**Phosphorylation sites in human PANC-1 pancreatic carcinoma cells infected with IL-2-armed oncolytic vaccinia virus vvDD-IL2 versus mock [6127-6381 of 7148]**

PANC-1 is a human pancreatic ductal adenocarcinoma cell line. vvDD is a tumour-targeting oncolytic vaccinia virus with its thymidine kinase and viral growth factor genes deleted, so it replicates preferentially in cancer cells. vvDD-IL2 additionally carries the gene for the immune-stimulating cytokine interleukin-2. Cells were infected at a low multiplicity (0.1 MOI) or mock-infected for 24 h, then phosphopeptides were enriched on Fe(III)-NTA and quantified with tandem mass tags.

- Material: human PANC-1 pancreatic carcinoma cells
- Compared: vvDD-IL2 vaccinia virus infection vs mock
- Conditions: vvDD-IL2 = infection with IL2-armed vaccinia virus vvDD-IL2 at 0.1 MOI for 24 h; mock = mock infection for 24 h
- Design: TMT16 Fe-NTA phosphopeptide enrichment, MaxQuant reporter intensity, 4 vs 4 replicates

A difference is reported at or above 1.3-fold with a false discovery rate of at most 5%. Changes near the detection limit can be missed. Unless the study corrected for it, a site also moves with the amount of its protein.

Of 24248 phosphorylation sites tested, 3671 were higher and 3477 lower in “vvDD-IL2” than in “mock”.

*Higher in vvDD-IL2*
- TRPM7 S1527 Transient receptor potential cation channel subfamily M member 7 [Q96QT4] | 1.4×, 4/4 agree
- NAT10 S934 RNA cytidine acetyltransferase [Q9H0A0] | 1.4×, 4/4 agree
- VAPB S156 Vesicle-associated membrane protein-associated protein B/C [O95292] | 1.4×, 4/4 agree
- MRE11 S681 Double-strand break repair protein MRE11 [P49959] | 1.4×, 4/4 agree
- SQSTM1 S282 Sequestosome-1 [Q13501] | 1.4×, 4/4 agree
- AHNAK S5332 Neuroblast differentiation-associated protein AHNAK [Q09666] | 1.4×, 4/4 agree
- ARID1A S1801 AT-rich interactive domain-containing protein 1A [O14497] | 1.4×, 4/4 agree
- CLGN T508 Calmegin [O14967] | 1.4×, 4/4 agree
- MINDY1 S103 Ubiquitin carboxyl-terminal hydrolase MINDY-1 [Q8N5J2] | 1.4×, 4/4 agree
- NES S1030 Nestin [P48681] | 1.4×, 4/4 agree
- ACIN1 T840 Apoptotic chromatin condensation inducer in the nucleus [Q9UKV3] | 1.4×, 4/4 agree
- KMT2B S844 Histone-lysine N-methyltransferase 2B [Q9UMN6] | 1.4×, 4/4 agree
- CDK11B S113 Cyclin-dependent kinase 11B [P21127] | 1.4×, 4/4 agree
- PHLDB2 S501 Pleckstrin homology-like domain family B member 2 [Q86SQ0] | 1.4×, 4/4 agree
- EPS15L1 S377 Epidermal growth factor receptor substrate 15-like 1 [Q9UBC2] | 1.4×, 4/4 agree
- TCF20 S1262 Transcription factor 20 [Q9UGU0] | 1.4×, 4/4 agree
- SAFB T560 Scaffold attachment factor B1 [Q15424] | 1.4×, 4/4 agree
- TSC22D4 T211 TSC22 domain family protein 4 [Q9Y3Q8] | 1.4×, 4/4 agree
- STIM2 S609 Stromal interaction molecule 2 [Q9P246] | 1.4×, 4/4 agree
- SNRPA1 T252 U2 small nuclear ribonucleoprotein A' [P09661] | 1.4×, 4/4 agree
- VCPIP1 S1207 Deubiquitinating protein VCPIP1 [Q96JH7] | 1.4×, 4/4 agree
- KRT18 S23 Keratin, type I cytoskeletal 18 [P05783] | 1.4×, 4/4 agree
- AGTRAP S127 Type-1 angiotensin II receptor-associated protein [Q6RW13] | 1.4×, 4/4 agree
- PARD3 S187 Partitioning defective 3 homolog [Q8TEW0] | 1.4×, 4/4 agree
- TOM1 S473 Target of Myb1 membrane trafficking protein [O60784] | 1.4×, 4/4 agree
- DENND2B S465 DENN domain-containing protein 2B [P78524] | 1.4×, 4/4 agree
- SPN S351 Leukosialin [P16150] | 1.4×, 4/4 agree
- NUP153 S633 Nuclear pore complex protein Nup153 [P49790] | 1.4×, 4/4 agree
- PRMT9 Y364 Protein arginine N-methyltransferase 9 [Q6P2P2] | 1.4×, 4/4 agree
- FRMD3 S365 FERM domain-containing protein 3 [A2A2Y4] | 1.4×, 4/4 agree
- PLEC S2782 Plectin [Q15149] | 1.4×, 4/4 agree
- RAB11FIP5 S283 Rab11 family-interacting protein 5 [Q9BXF6] | 1.4×, 4/4 agree
- THOC2 S1520 THO complex subunit 2 [Q8NI27] | 1.4×, 4/4 agree
- LSR S631 Lipolysis-stimulated lipoprotein receptor [Q86X29] | 1.4×, 4/4 agree
- SRSF4 S81 Serine/arginine-rich splicing factor 4 [Q08170] | 1.4×, 4/4 agree
- IL10RB S304 Interleukin-10 receptor subunit beta [Q08334] | 1.4×, 4/4 agree
- OPG136 S615 Major core protein OPG136 precursor [P16715] from Vaccinia virus | 1.4×, 4/4 agree
- PPP1R18 S175 Phostensin [Q6NYC8] | 1.4×, 4/4 agree
- FANCE S204 Fanconi anemia group E protein [Q9HB96] | 1.4×, 4/4 agree
- VPS35 S786 Vacuolar protein sorting-associated protein 35 [Q96QK1] | 1.4×, 4/4 agree
- KMT2D S2274 Histone-lysine N-methyltransferase 2D [O14686] | 1.4×, 4/4 agree
- GPRIN1 T877 G protein-regulated inducer of neurite outgrowth 1 [Q7Z2K8] | 1.4×, 4/4 agree
- FMNL2 S1016 Formin-like protein 2 [Q96PY5] | 1.4×, 4/4 agree
- OCIAD1 T198 OCIA domain-containing protein 1 [Q9NX40] | 1.4×, 4/4 agree
- SERBP1 S394 SERPINE1 mRNA-binding protein 1 [Q8NC51] | 1.4×, 4/4 agree
- FMNL2 S205 Formin-like protein 2 [Q96PY5] | 1.4×, 4/4 agree
- NUP93 S771 Nuclear pore complex protein Nup93 [Q8N1F7] | 1.4×, 4/4 agree
- RUFY1 S618 RUN and FYVE domain-containing protein 1 [Q96T51] | 1.4×, 4/4 agree
- OPG102 S300 Cap-specific mRNA (nucleoside-2'-O-)-methyltransferase [P07617] from Vaccinia virus | 1.4×, 4/4 agree
- SP100 S476 Nuclear autoantigen Sp-100 [P23497] | 1.4×, 4/4 agree
- SCAF1 S759 Splicing factor, arginine/serine-rich 19 [Q9H7N4] | 1.4×, 4/4 agree
- FZD6 S620 Frizzled-6 [O60353] | 1.4×, 4/4 agree
- KDM3B S1253 Lysine-specific demethylase 3B [Q7LBC6] | 1.4×, 4/4 agree
- RAB32 S154 Ras-related protein Rab-32 [Q13637] | 1.4×, 4/4 agree
- EHBP1L1 S1273 EH domain-binding protein 1-like protein 1 [Q8N3D4] | 1.4×, 4/4 agree
- IGF2R S2466 Cation-independent mannose-6-phosphate receptor [P11717] | 1.4×, 4/4 agree
- STX7 S136 Syntaxin-7 [O15400] | 1.4×, 4/4 agree
- CDC42BPA S1545 Serine/threonine-protein kinase MRCK alpha [Q5VT25] | 1.4×, 4/4 agree
- ACIN1 S838 Apoptotic chromatin condensation inducer in the nucleus [Q9UKV3] | 1.4×, 4/4 agree
- SPECC1 S218 Cytospin-B [Q5M775] | 1.4×, 4/4 agree
- CIAPIN1 S262 Anamorsin [Q6FI81] | 1.4×, 4/4 agree
- RAI1 S1064 Retinoic acid-induced protein 1 [Q7Z5J4] | 1.4×, 4/4 agree
- CXADR S332 Coxsackievirus and adenovirus receptor [P78310] | 1.4×, 4/4 agree
- CRYBG1 S825 Beta/gamma crystallin domain-containing protein 1 [Q9Y4K1] | 1.4×, 4/4 agree
- UGDH S386 UDP-glucose 6-dehydrogenase [O60701] | 1.4×, 4/4 agree
- MBOAT2 S497 Membrane-bound glycerophospholipid O-acyltransferase 2 [Q6ZWT7] | 1.4×, 4/4 agree
- NUDT5 S10 ADP-sugar pyrophosphatase [Q9UKK9] | 1.4×, 4/4 agree
- PPP1R10 S313 Serine/threonine-protein phosphatase 1 regulatory subunit 10 [Q96QC0] | 1.4×, 4/4 agree
- SREK1 S472 Splicing regulatory glutamine/lysine-rich protein 1 [Q8WXA9] | 1.4×, 4/4 agree
- PNN S658 Pinin [Q9H307] | 1.4×, 4/4 agree
- PRKD1 S738 Serine/threonine-protein kinase D1 [Q15139] | 1.4×, 4/4 agree
- ARNT S68 Aryl hydrocarbon receptor nuclear translocator [P27540] | 1.4×, 4/4 agree
- NES S352 Nestin [P48681] | 1.4×, 4/4 agree
- RPL13 S140 Large ribosomal subunit protein eL13 [P26373] | 1.4×, 4/4 agree
- JMJD1C S320 Probable JmjC domain-containing histone demethylation protein 2C [Q15652] | 1.4×, 4/4 agree
- TNRC6A S1961 Trinucleotide repeat-containing gene 6A protein [Q8NDV7] | 1.4×, 4/4 agree
- TAF2 S1184 Transcription initiation factor TFIID subunit 2 [Q6P1X5] | 1.4×, 4/4 agree
- SPN S355 Leukosialin [P16150] | 1.4×, 4/4 agree
- PTTG1IP Y174 Pituitary tumor-transforming gene 1 protein-interacting protein [P53801] | 1.4×, 4/4 agree
- ZNF318 S207 Zinc finger protein 318 [Q5VUA4] | 1.4×, 4/4 agree
- SYAP1 S313 Synapse-associated protein 1 [Q96A49] | 1.4×, 4/4 agree
- XRCC6 S2 X-ray repair cross-complementing protein 6 [P12956] | 1.4×, 4/4 agree
- DHX30 S6 ATP-dependent RNA helicase DHX30 [Q7L2E3] | 1.4×, 4/4 agree
- THRAP3 S53 Thyroid hormone receptor-associated protein 3 [Q9Y2W1] | 1.4×, 4/4 agree
- TMEM245 S30 Transmembrane protein 245 [Q9H330] | 1.4×, 4/4 agree
- DDX42 S803 ATP-dependent RNA helicase DDX42 [Q86XP3] | 1.4×, 4/4 agree
- ZNF687 S1092 Zinc finger protein 687 [Q8N1G0] | 1.4×, 4/4 agree
- TMF1 S112 TATA element modulatory factor [P82094] | 1.4×, 4/4 agree
- AKAP8 S323 and/or S328 A-kinase anchor protein 8 [O43823] | 1.4×, 4/4 agree
- MBP S112 Myelin basic protein [P02686] | 1.4×, 4/4 agree
- RASGRP2 S204 and/or S213 RAS guanyl-releasing protein 2 [Q7LDG7] | 1.4×, 4/4 agree
- SUN2 S144 SUN domain-containing protein 2 [Q9UH99] | 1.4×, 4/4 agree
- BET1L S9 BET1-like protein [Q9NYM9] | 1.4×, 4/4 agree
- MTDH S494 Protein LYRIC [Q86UE4] | 1.4×, 4/4 agree
- ISOC2 S202 Isochorismatase domain-containing protein 2 [Q96AB3] | 1.4×, 4/4 agree
- HELZ2 S1253 3'-5' exoribonuclease HELZ2 [Q9BYK8] | 1.4×, 4/4 agree
- GIGYF2 S201 GRB10-interacting GYF protein 2 [Q6Y7W6] | 1.4×, 4/4 agree
- ATF7 T53 Cyclic AMP-dependent transcription factor ATF-7 [P17544] | 1.4×, 4/4 agree
- ZNF687 T377 Zinc finger protein 687 [Q8N1G0] | 1.4×, 4/4 agree
- LUC7L3 S116 Luc7-like protein 3 [O95232] | 1.4×, 4/4 agree
- MSL3 S309 MSL complex subunit 3 [Q8N5Y2] | 1.4×, 4/4 agree
- ATRX S889 Transcriptional regulator ATRX [P46100] | 1.4×, 4/4 agree
- SHTN1 S532 Shootin-1 [A0MZ66] | 1.4×, 4/4 agree
- TP53 S314 Cellular tumor antigen p53 [P04637] | 1.4×, 4/4 agree
- E2F3 S166 Transcription factor E2F3 [O00716] | 1.4×, 4/4 agree
- NUDT5 S9 ADP-sugar pyrophosphatase [Q9UKK9] | 1.4×, 4/4 agree
- ZNF609 S470 Zinc finger protein 609 [O15014] | 1.4×, 4/4 agree
- DOP1B S597 Protein DOP1B [Q9Y3R5] | 1.4×, 4/4 agree
- ZC3H13 S1230 Zinc finger CCCH domain-containing protein 13 [Q5T200] | 1.4×, 4/4 agree
- TPD52 S156 Tumor protein D52 [P55327] | 1.4×, 4/4 agree
- PACSIN3 S341 Protein kinase C and casein kinase substrate in neurons protein 3 [Q9UKS6] | 1.4×, 4/4 agree
- VCPIP1 S757 Deubiquitinating protein VCPIP1 [Q96JH7] | 1.4×, 4/4 agree
- PPIG S431 Peptidyl-prolyl cis-trans isomerase G [Q13427] | 1.4×, 4/4 agree
- DENND2B S622 DENN domain-containing protein 2B [P78524] | 1.4×, 4/4 agree
- PHF14 S290 PHD finger protein 14 [O94880] | 1.4×, 4/4 agree
- TNS3 T844 Tensin-3 [Q68CZ2] | 1.4×, 4/4 agree
- GTF3C1 S1865 General transcription factor 3C polypeptide 1 [Q12789] | 1.4×, 4/4 agree
- NHSL3 S612 NHS-like protein 3 [Q9P206] | 1.4×, 4/4 agree
- BAI1 S1275 Brain-specific angiogenesis inhibitor 1 [A0A2R8Y5M7] | 1.4×, 4/4 agree
- TAPT1 T529 Transmembrane anterior posterior transformation protein 1 homolog [Q6NXT6] | 1.4×, 4/4 agree
- DNAJC9 S215 DnaJ homolog subfamily C member 9 [Q8WXX5] | 1.4×, 4/4 agree
- TIMM44 S180 Mitochondrial import inner membrane translocase subunit TIM44 [O43615] | 1.4×, 4/4 agree
- PTPN13 S345 Tyrosine-protein phosphatase non-receptor type 13 [Q12923] | 1.4×, 4/4 agree
- HUWE1 S3662 E3 ubiquitin-protein ligase HUWE1 [Q7Z6Z7] | 1.4×, 4/4 agree
- MED1 S1536 Mediator of RNA polymerase II transcription subunit 1 [Q15648] | 1.4×, 4/4 agree
- RETREG3 T10 Reticulophagy regulator 3 [Q86VR2] | 1.4×, 4/4 agree
- EPB41L2 S15 Band 4.1-like protein 2 [O43491] | 1.4×, 4/4 agree
- DCTN1 S19 Dynactin subunit 1 [Q14203] | 1.4×, 4/4 agree

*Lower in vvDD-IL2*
- CASC3 T443 Protein CASC3 [O15234] | 1.3×, 4/4 agree
- SLC12A7 S62 Solute carrier family 12 member 7 [Q9Y666] | 1.3×, 4/4 agree
- PEAK1 S854 Inactive tyrosine-protein kinase PEAK1 [Q9H792] | 1.3×, 4/4 agree
- PLEC S3309 Plectin [Q15149] | 1.3×, 4/4 agree
- DEPDC5 S1530 DEP domain-containing protein 5 [O75140] | 1.3×, 4/4 agree
- PKMYT1 S143 Membrane-associated tyrosine- and threonine-specific cdc2-inhibitory kinase [Q99640] | 1.3×, 4/4 agree
- AKIRIN2 S57 Akirin-2 [Q53H80] | 1.3×, 4/4 agree
- RAI1 S1226 Retinoic acid-induced protein 1 [Q7Z5J4] | 1.3×, 4/4 agree
- CPSF1 S756 Cleavage and polyadenylation specificity factor subunit 1 [Q10570] | 1.3×, 4/4 agree
- DBF4B S288 Protein DBF4 homolog B [Q8NFT6] | 1.3×, 4/4 agree
- ZDHHC5 S299 Palmitoyltransferase ZDHHC5 [Q9C0B5] | 1.3×, 4/4 agree
- SSB S92 Lupus La protein [P05455] | 1.3×, 4/4 agree
- PAK1IP1 S320 p21-activated protein kinase-interacting protein 1 [Q9NWT1] | 1.3×, 4/4 agree
- EPRS1 S882 Bifunctional glutamate/proline--tRNA ligase [P07814] | 1.3×, 4/4 agree
- SFPQ T687 Splicing factor, proline- and glutamine-rich [P23246] | 1.3×, 4/4 agree
- TTC31 S278 Tetratricopeptide repeat protein 31 [Q49AM3] | 1.3×, 4/4 agree
- ANKHD1 S1670 Ankyrin repeat and KH domain-containing protein 1 [Q8IWZ3] | 1.3×, 4/4 agree
- PAPOLA S660 Poly(A) polymerase alpha [P51003] | 1.3×, 4/4 agree
- RAB28 S2 Ras-related protein Rab-28 [P51157] | 1.3×, 4/4 agree
- N4BP1 T242 NEDD4-binding protein 1 [O75113] | 1.3×, 4/4 agree
- STMN1 S16 Stathmin [P16949] | 1.3×, 4/4 agree
- VIRMA S1759 Protein virilizer homolog [Q69YN4] | 1.3×, 4/4 agree
- NFRKB T1288 Nuclear factor related to kappa-B-binding protein [Q6P4R8] | 1.3×, 4/4 agree
- AHNAK S5589 Neuroblast differentiation-associated protein AHNAK [Q09666] | 1.3×, 4/4 agree
- TFAM T122 Transcription factor A, mitochondrial [Q00059] | 1.3×, 4/4 agree
- TAOK1 T480 Serine/threonine-protein kinase TAO1 [Q7L7X3] | 1.3×, 4/4 agree
- AKAP5 S178 A-kinase anchor protein 5 [P24588] | 1.3×, 4/4 agree
- PTPN12 T519 Tyrosine-protein phosphatase non-receptor type 12 [Q05209] | 1.3×, 4/4 agree
- SIPA1L3 S172 Signal-induced proliferation-associated 1-like protein 3 [O60292] | 1.3×, 4/4 agree
- RAB23 T184 Ras-related protein Rab-23 [Q9ULC3] | 1.3×, 4/4 agree
- ZNF217 S795 Zinc finger protein 217 [O75362] | 1.3×, 4/4 agree
- NIFK T234 MKI67 FHA domain-interacting nucleolar phosphoprotein [Q9BYG3] | 1.3×, 4/4 agree
- HMOX1 S229 Heme oxygenase 1 [P09601] | 1.3×, 4/4 agree
- RANBP2 S2008 E3 SUMO-protein ligase RanBP2 [P49792] | 1.3×, 4/4 agree
- LRRC20 S175 Leucine-rich repeat-containing protein 20 [Q8TCA0] | 1.3×, 4/4 agree
- LIG1 S51 DNA ligase 1 [P18858] | 1.3×, 4/4 agree
- SMARCD2 S203 SWI/SNF-related matrix-associated actin-dependent regulator of chromatin subfamily D member 2 [Q92925] | 1.3×, 4/4 agree
- ZSWIM8 S1130 Zinc finger SWIM domain-containing protein 8 [A7E2V4] | 1.3×, 4/4 agree
- YAP1 S105 Transcriptional coactivator YAP1 [P46937] | 1.3×, 4/4 agree
- MAP3K11 S748 Mitogen-activated protein kinase kinase kinase 11 [Q16584] | 1.3×, 4/4 agree
- CHAMP1 S223 Chromosome alignment-maintaining phosphoprotein 1 [Q96JM3] | 1.3×, 4/4 agree
- UBR4 S2718 E3 ubiquitin-protein ligase UBR4 [Q5T4S7] | 1.3×, 4/4 agree
- BAZ1B S1342 Tyrosine-protein kinase BAZ1B [Q9UIG0] | 1.3×, 4/4 agree
- HELZ S1317 Probable helicase with zinc finger domain [P42694] | 1.3×, 4/4 agree
- ATRX S1161 Transcriptional regulator ATRX [P46100] | 1.3×, 4/4 agree
- EXOC7 S250 Exocyst complex component 7 [Q9UPT5] | 1.3×, 4/4 agree
- MSL1 S362 Male-specific lethal 1 homolog [Q68DK7] | 1.3×, 4/4 agree
- HUWE1 S3373 E3 ubiquitin-protein ligase HUWE1 [Q7Z6Z7] | 1.3×, 4/4 agree
- TUSC2 S50 Tumor suppressor candidate 2 [O75896] | 1.3×, 4/4 agree
- SLC4A7 S556 Sodium bicarbonate cotransporter 3 [Q9Y6M7] | 1.3×, 4/4 agree
- RSF1 S1282 Remodeling and spacing factor 1 [Q96T23] | 1.3×, 4/4 agree
- AXIN1 T79 Axin-1 [O15169] | 1.3×, 4/4 agree
- ZNF609 S743 Zinc finger protein 609 [O15014] | 1.3×, 4/4 agree
- ELFN2 T493 Protein phosphatase 1 regulatory subunit 29 [Q5R3F8] | 1.3×, 4/4 agree
- WASHC2A S333 WASH complex subunit 2A [Q641Q2] | 1.3×, 4/4 agree
- MSL3B S201 MSL complex subunit 3B [P0C860] | 1.3×, 4/4 agree
- CHD9 S1468 and/or S1472 Chromodomain-helicase-DNA-binding protein 9 [Q3L8U1] | 1.3×, 4/4 agree
- RHPN2 T31 Rhophilin-2 [Q8IUC4] | 1.3×, 4/4 agree
- COPS7A S267 COP9 signalosome complex subunit 7a [Q9UBW8] | 1.3×, 4/4 agree
- PRKD3 S41 Serine/threonine-protein kinase D3 [O94806] | 1.3×, 4/4 agree
- RPRD2 T723 Regulation of nuclear pre-mRNA domain-containing protein 2 [Q5VT52] | 1.3×, 4/4 agree
- PRR7 S190 Proline-rich protein 7 [Q8TB68] | 1.3×, 4/4 agree
- DOP1B S720 Protein DOP1B [Q9Y3R5] | 1.3×, 4/4 agree
- CDK13 S268 Cyclin-dependent kinase 13 [Q14004] | 1.3×, 4/4 agree
- EIF2A T5 Eukaryotic translation initiation factor 2A [Q9BY44] | 1.3×, 4/4 agree
- RILPL1 T345 RILP-like protein 1 [Q5EBL4] | 1.3×, 4/4 agree
- EXO1 S376 Exonuclease 1 [Q9UQ84] | 1.3×, 4/4 agree
- GPRC5C S335 G-protein coupled receptor family C group 5 member C [Q9NQ84] | 1.3×, 4/4 agree
- MYO9A S1733 Unconventional myosin-IXa [B2RTY4] | 1.3×, 4/4 agree
- DCTN1 T122 Dynactin subunit 1 [Q14203] | 1.3×, 4/4 agree
- PHLDA2 S144 Pleckstrin homology-like domain family A member 2 [Q53GA4] | 1.3×, 4/4 agree
- ORC1 S446 Origin recognition complex subunit 1 [Q13415] | 1.3×, 4/4 agree
- CRTC3 S62 CREB-regulated transcription coactivator 3 [Q6UUV7] | 1.3×, 4/4 agree
- SETD2 T1872 Histone-lysine N-methyltransferase SETD2 [Q9BYW2] | 1.3×, 4/4 agree
- MKI67 T1139 Proliferation marker protein Ki-67 [P46013] | 1.3×, 4/4 agree
- WDHD1 T415 WD repeat and HMG-box DNA-binding protein 1 [O75717] | 1.3×, 4/4 agree
- PRR5 S240 Proline-rich protein 5 [P85299] | 1.3×, 4/4 agree
- RASSF8 S105 Ras association domain-containing protein 8 [Q8NHQ8] | 1.3×, 4/4 agree
- ZNF512 S94 Zinc finger protein 512 [Q96ME7] | 1.3×, 4/4 agree
- MVB12A S170 Multivesicular body subunit 12A [Q96EY5] | 1.3×, 4/4 agree
- ITGA3 S1042 Integrin alpha-3 [P26006] | 1.3×, 4/4 agree
- MCRS1 S282 Microspherule protein 1 [Q96EZ8] | 1.3×, 4/4 agree
- TCOF1 T316 Treacle protein [Q13428] | 1.3×, 4/4 agree
- RPS5 S52 Small ribosomal subunit protein uS7 [P46782] | 1.3×, 4/4 agree
- ERBIN S1168 Erbin [Q96RT1] | 1.3×, 4/4 agree
- OSBPL10 S57 Oxysterol-binding protein-related protein 10 [Q9BXB5] | 1.3×, 4/4 agree
- UBE4B S105 Ubiquitin conjugation factor E4 B [O95155] | 1.3×, 4/4 agree
- ERRFI1 S251 ERBB receptor feedback inhibitor 1 [Q9UJM3] | 1.3×, 4/4 agree
- ARFGAP3 S231 ADP-ribosylation factor GTPase-activating protein 3 [Q9NP61] | 1.3×, 4/4 agree
- CLSPN T69 Claspin [Q9HAW4] | 1.3×, 4/4 agree
- PHLPP2 S1241 PH domain leucine-rich repeat-containing protein phosphatase 2 [Q6ZVD8] | 1.3×, 4/4 agree
- ZSWIM8 S1202 Zinc finger SWIM domain-containing protein 8 [A7E2V4] | 1.3×, 4/4 agree
- SNAPC4 S1224 snRNA-activating protein complex subunit 4 [Q5SXM2] | 1.3×, 4/4 agree
- ZC3HC1 S24 Nuclear-interacting partner of ALK [Q86WB0] | 1.3×, 4/4 agree
- RIF1 S1579 Telomere-associated protein RIF1 [Q5UIP0] | 1.3×, 4/4 agree
- TSC1 S505 Hamartin [Q92574] | 1.3×, 4/4 agree
- LENG8 S351 Leukocyte receptor cluster member 8 [Q96PV6] | 1.3×, 4/4 agree
- CLASRP S294 CLK4-associating serine/arginine rich protein [Q8N2M8] | 1.3×, 4/4 agree
- NHSL3 S339 NHS-like protein 3 [Q9P206] | 1.3×, 4/4 agree
- MIA2 S1243 Melanoma inhibitory activity protein 2 [Q96PC5] | 1.3×, 4/4 agree
- ENAH S508 Protein enabled homolog [Q8N8S7] | 1.3×, 4/4 agree
- BCL9L S991 B-cell CLL/lymphoma 9-like protein [Q86UU0] | 1.3×, 4/4 agree
- MISP S394 Mitotic interactor and substrate of PLK1 [Q8IVT2] | 1.3×, 4/4 agree
- ALKBH5 S371 RNA demethylase ALKBH5 [Q6P6C2] | 1.3×, 4/4 agree
- SYTL2 S562 Synaptotagmin-like protein 2 [Q9HCH5] | 1.3×, 4/4 agree
- PLEKHN1 S559 Pleckstrin homology domain-containing family N member 1 [Q494U1] | 1.3×, 4/4 agree
- DST S7559 Dystonin [Q03001] | 1.3×, 4/4 agree
- MKI67 S411 Proliferation marker protein Ki-67 [P46013] | 1.3×, 4/4 agree
- PDCD11 S36 Protein RRP5 homolog [Q14690] | 1.3×, 4/4 agree
- CENPC T734 Centromere protein C [Q03188] | 1.3×, 4/4 agree
- NFIC S343 Nuclear factor 1 C-type [P08651] | 1.3×, 4/4 agree
- ZNF350 T283 Zinc finger protein 350 [Q9GZX5] | 1.3×, 4/4 agree
- KRT8 S280 Keratin, type II cytoskeletal 8 [P05787] | 1.3×, 4/4 agree
- SNX1 S72 Sorting nexin-1 [Q13596] | 1.3×, 4/4 agree
- THRAP3 S264 Thyroid hormone receptor-associated protein 3 [Q9Y2W1] | 1.3×, 4/4 agree
- TANK S116 TRAF family member-associated NF-kappa-B activator [Q92844] | 1.3×, 4/4 agree
- FLII S856 Protein flightless-1 homolog [Q13045] | 1.3×, 4/4 agree
- TNPO2 S355 Transportin-2 [O14787] | 1.3×, 4/4 agree
- SGPP1 S101 Sphingosine-1-phosphate phosphatase 1 [Q9BX95] | 1.3×, 4/4 agree
- SRRM2 S408 Serine/arginine repetitive matrix protein 2 [Q9UQ35] | 1.3×, 4/4 agree
- ZNF462 S688 Zinc finger protein 462 [Q96JM2] | 1.3×, 4/4 agree
- IRF2BP1 S66 Interferon regulatory factor 2-binding protein 1 [Q8IU81] | 1.3×, 4/4 agree
- NSD2 T114 Histone-lysine N-methyltransferase NSD2 [O96028] | 1.3×, 4/4 agree
- LYN S11 Tyrosine-protein kinase Lyn [P07948] | 1.3×, 4/4 agree
- TCOF1 T168 Treacle protein [Q13428] | 1.3×, 4/4 agree
- CCDC6 S52 Coiled-coil domain-containing protein 6 [Q16204] | 1.3×, 4/4 agree
- TRIP12 S1036 E3 ubiquitin-protein ligase TRIP12 [Q14669] | 1.3×, 4/4 agree